MAP7 domain-containing protein 1 (Map7d1) in Mus musculus (entries 1 to 190 of 381)

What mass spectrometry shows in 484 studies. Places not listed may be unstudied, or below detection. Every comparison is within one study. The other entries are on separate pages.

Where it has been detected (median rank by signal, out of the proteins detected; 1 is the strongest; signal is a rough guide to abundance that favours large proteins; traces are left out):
* nucleus pulposus: #550 of 4300 (1 study)
* hepatoma cells: #870 of 8600 (1 study)
* tenocytes: #760 of 6200 (1 study)
* MEF cells: #720 of 5100 (1 study)
* mast cells: #830 of 6600 (1 study)
* thalamus: #1100 of 8800 (1 study)
* inhibitory forebrain neurons: #740 of 3800 (1 study)
* cardiac endothelial cells: #580 of 2100 (1 study)
* C2C12 cells: #1100 of 7200 (1 study)
* spinal cord macrophages: #1200 of 8400 (1 study)
* induced regulatory T cells: #850 of 3800 (1 study)
* embryonic cerebral cortex: #1100 of 6200 (2 studies)
* epididymal white adipose tissue: #1100 of 6200 (3 studies, 760 to 2800)
* midbrain: #1000 of 5100 (1 study)
* right atrium: #1100 of 5500 (2 studies, 740 to 1400)
* dentate gyrus: #890 of 3800 (2 studies, 620 to 1200)
* left atrium: #1100 of 5300 (2 studies, 850 to 1300)
* bEnd.3 cells: #1100 of 5300 (2 studies, 940 to 1300)
* striatum: #1100 of 5400 (8 studies, middle half 970 to 1600)
* gonadal white adipocytes: #1400 of 7600 (1 study)
* forebrain: #1400 of 7600 (1 study)
* ventral tegmental area: #940 of 3200 (1 study)
* left ventricle: #1200 of 4800 (5 studies, 1000 to 2000)
* sciatic nerve: #1300 of 6400 (5 studies, 1200 to 2300)
* Renca cells: #520 of 920 (1 study)
* right ventricle: #1200 of 4900 (3 studies, 920 to 1900)
* frontal cortex: #1200 of 5400 (2 studies, 710 to 1800)
* Th17 cells: #1300 of 6000 (1 study)
* prefrontal cortex: #1300 of 5600 (4 studies, 1100 to 1800)
* cecal submucosal edema: #790 of 2100 (1 study)
* cortical neurons (Mus musculus with West Nile virus): #1200 of 4800 (1 study)
* paw skin: #1500 of 6900 (2 studies)
* heart left ventricle: #1200 of 4200 (3 studies, 940 to 1700)
* primary neurons: #1800 of 9200 (1 study)
* E0771 cells: #1500 of 6000 (1 study)
* diaphragm: #1500 of 6100 (1 study)
* podocytes: #1700 of 7400 (1 study)
* cardiac outflow tract: #1600 of 6200 (1 study)
* bone marrow-derived macrophages: #1500 of 5600 (10 studies, middle half 1400 to 1900)
* brain: #1500 of 5200 (42 studies, middle half 1000 to 2000)
* cerebellum: #1500 of 5500 (9 studies, middle half 1200 to 1800)
* Hoxb8-derived macrophages: #1500 of 5100 (2 studies, 930 to 2000)
* Hepa 1-6 cells: #1800 of 7800 (1 study)
* liver endothelial cells: #1300 of 4100 (1 study)
* embryonic fibroblasts: #1600 of 5500 (23 studies, middle half 1300 to 1900)
* cerebral cortex: #1500 of 4800 (14 studies, middle half 1200 to 2100)
* liver sinusoidal endothelial cells: #1700 of 6500 (1 study)
* thoracic aorta: #1900 of 7900 (1 study)
* embryo head: #1800 of 7400 (1 study)
* heart: #1400 of 4200 (25 studies, middle half 1200 to 2000)
* lung tumor: #1500 of 5000 (2 studies, 1200 to 1900)
* posterior presomitic mesoderm: #1900 of 7400 (1 study)
* hypothalamus: #1700 of 6200 (6 studies, 980 to 2200)
* cultured hippocampal neurons: #1500 of 4400 (1 study)
* cortical neurons: #1600 of 5200 (8 studies, middle half 1200 to 1800)
* primary myoblasts: #1600 of 5000 (2 studies, 1500 to 1700)
* hippocampal neurons: #2000 of 7300 (2 studies, 1800 to 2100)
* mini-oocytes: #1800 of 6000 (1 study)
* cortico-hippocampal neurons: #1500 of 4000 (1 study)
* J774A.1 cells: #1800 of 5900 (1 study)
* hepatocytes: #1900 of 6600 (3 studies, 1600 to 4400)
* lung: #1800 of 6000 (16 studies, middle half 1700 to 2300)
* NIH-3T3 cells: #1700 of 5300 (6 studies, 1200 to 2300)
* cortical astrocytes: #1900 of 6500 (1 study)
* MutuDC cells: #1900 of 6400 (1 study)
* fibroblasts: #1900 of 6400 (2 studies, 1400 to 2500)
* muscle stem cells: #1900 of 5900 (2 studies, 1100 to 2600)
* spermatogonia: #1900 of 5900 (2 studies, 1200 to 2600)
* microglia: #2000 of 6300 (7 studies, 1600 to 4300)
* brainstem: #1700 of 5000 (2 studies, 1700 to 1800)
* neocortex: #1800 of 5100 (1 study)
* C2C12 myotubes: #1500 of 3700 (4 studies, 1200 to 2200)
* B16-F10 cells: #2200 of 7400 (1 study)
* immortalized bone marrow-derived macrophages: #1500 of 3500 (3 studies, 1300 to 2500)
* forebrain excitatory neurons: #1700 of 4700 (1 study)
* hippocampus: #1800 of 4800 (31 studies, middle half 1400 to 1900)
* neuroblastoma tumor: #2300 of 8200 (2 studies, 1700 to 3000)
* bone marrow monocytes: #1600 of 4100 (1 study)
* brain endothelial cells: #1700 of 4300 (5 studies, 1300 to 3200)
* T cells: #1900 of 5700 (2 studies, 1500 to 2400)
* anterior presomitic mesoderm: #2200 of 7500 (1 study)
* somites: #2300 of 7500 (1 study)
* cultured microglia: #2200 of 7000 (1 study)
* cortex: #1700 of 4200 (3 studies, 1500 to 1900)
* CD8+ T cells: #2200 of 6700 (11 studies, middle half 1900 to 3100)
* calvarial osteoblasts: #1800 of 4800 (1 study)
* tibialis anterior muscle: #1400 of 2800 (1 study)
* neural progenitor cells: #1800 of 4600 (2 studies, 1400 to 2200)
* N9 microglia: #2100 of 6300 (1 study)
* aortic root: #1300 of 2400 (1 study)
* lung adenocarcinoma cells: #2000 of 5500 (1 study)
* gastrocnemius muscle: #1700 of 4100 (3 studies, 1600 to 2900)
* neural stem cells: #2200 of 6500 (2 studies, 2200 to 2300)
* glomerulus: #2200 of 6200 (4 studies, 1500 to 3400)
* glomeruli: #2700 of 9700 (1 study)
* muscle: #1600 of 3500 (2 studies, 1500 to 1800)
* spinal cord: #1600 of 3400 (4 studies, 1300 to 1700)
* glomerular endothelial cells: #1800 of 4000 (1 study)
* corpus callosum: #2000 of 5100 (2 studies, 2000 to 2100)
* naive CD8+ T cells: #2000 of 4700 (2 studies, 1700 to 2300)
* cardiomyocytes: #2200 of 5800 (2 studies, 1300 to 3100)
* dentate gyrus granule cell layer: #1800 of 3700 (1 study)
* CLU177 cells: #1900 of 4100 (1 study)
* ovary: #2700 of 7900 (1 study)
* bone marrow-derived macrophages (Mus musculus with Mycobacterium avium): #1400 of 2100 (1 study)
* spinal cord neural stem cells: #2200 of 5400 (1 study)
* nucleus accumbens: #2200 of 5400 (1 study)
* dorsal root ganglion: #2700 of 7900 (3 studies, 2400 to 3000)
* bone marrow inflammatory monocytes: #2500 of 6700 (1 study)
* head: #2300 of 5800 (1 study)
* skeletal muscle: #1900 of 3800 (9 studies, middle half 1400 to 2100)
* spleen: #2800 of 7800 (6 studies, 1900 to 5000)
* blood progenitor cells: #2800 of 8300 (1 study)
* lung neutrophils: #2000 of 4000 (2 studies, 1800 to 2200)
* RAW264.7 cells: #2200 of 5100 (4 studies, 1400 to 2800)
* hippocampal CA pyramidal cell layer: #1900 of 3800 (1 study)
* astrocytes: #2600 of 6800 (2 studies, 1600 to 3600)
* medial prefrontal cortex: #1600 of 2400 (1 study)
* pericytes: #2300 of 5000 (1 study)
* pancreatic islets: #2700 of 7200 (4 studies, 2200 to 4500)
* soleus muscle: #2200 of 4800 (5 studies, 1000 to 2600)
* embryo: #2500 of 5700 (1 study)
* skin: #2400 of 5500 (2 studies, 1700 to 3100)
* lymph node T cells: #2700 of 7000 (1 study)
* macrophages: #2400 of 5500 (2 studies, 1800 to 3000)
* spinal cord stem cell cultures: #2300 of 4900 (1 study)
* bone marrow neutrophils: #2100 of 4000 (3 studies, 2000 to 2400)
* lung fibroblasts: #2800 of 7100 (1 study)
* MH22a cells: #2700 of 6300 (1 study)
* Th2 cells: #2800 of 7200 (2 studies, 2500 to 3200)
* cytotoxic T cells: #2700 of 6600 (5 studies, 1800 to 2900)
* muscle-tendon junction: #2000 of 3400 (1 study)
* colon: #3000 of 7500 (3 studies, 1400 to 4300)
* pancreatic cancer cells: #2900 of 7100 (1 study)
* activated CD4+ T cells: #2300 of 4600 (2 studies, 2200 to 2500)
* BMA3.1A7 cells: #2600 of 5500 (1 study)
* primary hepatocytes: #2400 of 4900 (2 studies)
* natural killer cells: #2400 of 4600 (1 study)
* aorta: #2400 of 4800 (1 study)
* kidney: #3200 of 8200 (3 studies, 2400 to 3600)
* quadriceps muscle: #2500 of 4700 (2 studies, 2100 to 2800)
* circle of Willis: #2300 of 4000 (1 study)
* skin fibroblasts: #2700 of 5400 (1 study)
* visceral adipose tissue: #2900 of 6300 (2 studies, 2400 to 3500)
* retina: #2600 of 4800 (7 studies, 1100 to 3500)
* GT1-7 cells: #2300 of 3700 (1 study)
* peritoneal exudate cells: #2600 of 4700 (1 study)
* splenic red pulp macrophages: #3000 of 6400 (1 study)
* B16 cells: #2800 of 5600 (1 study)
* osteoclasts: #2200 of 3400 (1 study)
* cancer-associated fibroblasts: #2800 of 5500 (1 study)
* stomach: #3400 of 8000 (2 studies, 3100 to 3700)
* intestine: #3300 of 7600 (3 studies, 2200 to 3700)
* mesangial cells: #2300 of 3500 (1 study)
* naive CD4+ T cells: #2600 of 4500 (1 study)
* subcutaneous white adipose tissue: #3200 of 6900 (2 studies, 2900 to 3600)
* alveolar macrophages: #2500 of 4000 (1 study)
* BV-2 cells: #3300 of 7100 (2 studies, 2800 to 3800)
* kidney glomerulus: #3700 of 8800 (1 study)
* ML-1 cells: #3300 of 7000 (1 study)
* thymus: #3500 of 7900 (2 studies, 3100 to 3900)
* liver-recruited macrophages: #2700 of 4600 (1 study)
* subcutaneous adipose tissue: #3200 of 6200 (2 studies, 2500 to 3900)
* leukemia stem cells: #3100 of 6100 (2 studies, 2300 to 4000)
* spermatocytes: #3400 of 7000 (1 study)
* CD4+ T cells: #3500 of 7100 (6 studies, 2100 to 4800)
* Pfa1 cells: #2600 of 4100 (1 study)
* γδT17 cells: #3300 of 6100 (1 study)
* iKras PDAC cells: #3000 of 5100 (1 study)
* embryonic stem cells: #3300 of 6200 (10 studies, middle half 2900 to 4500)
* Neuro-2a cells: #3600 of 7200 (2 studies, 3200 to 4000)
* femur: #3400 of 6200 (1 study)
* activated B cells: #3800 of 7800 (2 studies)
* IMG microglial cells: #3800 of 7700 (2 studies, 3700 to 3900)
* pelvis: #3400 of 6100 (1 study)
* liver: #3500 of 6000 (29 studies, middle half 2900 to 3800)
* brown adipose tissue: #3500 of 6000 (4 studies, 2000 to 4000)
* LM3 cells: #3400 of 5800 (1 study)
* gastruloids: #3400 of 5500 (1 study)
* peritoneal macrophages: #3800 of 6800 (1 study)
* forearm bone: #3700 of 6400 (1 study)
* NSC-34 cells: #3700 of 6300 (1 study)
* CGR8 cells: #3600 of 6000 (1 study)
* cortical GFP-negative cells: #3200 of 4700 (1 study)
* preosteoclasts: #3500 of 5600 (1 study)
* activated splenocytes: #3400 of 5000 (1 study)
* LLC cells: #3800 of 5500 (1 study)
* hippocampal graft (Homo sapiens with Mus musculus): #4600 of 7600 (1 study)
* B cells: #4500 of 7000 (2 studies, 4300 to 4600)
* blood myeloid cells: #4200 of 6000 (1 study)